Adipoylcarnitine

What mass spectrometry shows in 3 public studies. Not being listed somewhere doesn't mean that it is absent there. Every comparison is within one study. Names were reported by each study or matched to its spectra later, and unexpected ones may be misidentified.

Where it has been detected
- liver (Mus musculus)  2 studies
- urine (Homo sapiens)  1 study

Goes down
- liver of adult mice; intermittent fasting vs ad libitum feeding, in Tbx3 knockout mice: 5.2x (n=3)